**gba-3 Putative glucosylceramidase 3, Caenorhabditis elegans**

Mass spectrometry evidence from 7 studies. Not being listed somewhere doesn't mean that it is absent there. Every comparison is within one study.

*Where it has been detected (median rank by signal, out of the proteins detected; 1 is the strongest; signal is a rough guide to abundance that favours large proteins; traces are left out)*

young adult; rank 2600 of 4900 (1 study)
whole organism; rank 3300 of 5300 (1 study)
whole body; rank 3800 of 5800 (2 studies, 3500 to 4200)

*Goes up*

day 6 vs day 0, wild type [insoluble protein aggregates from Caenorhabditis elegans]: 1.8× (n=3)
day 5 vs day 1 of adulthood, wild type [whole adult C. elegans worms]: 1.6× (n=4)
day 15 vs day 1 of adulthood, wild type [whole adult C. elegans worms]: 3.3× (n=4)
adult day 12 vs adult day 2, both control RNAi [whole adult Caenorhabditis elegans worms fed E. coli HT115]: 2.9× (n=5)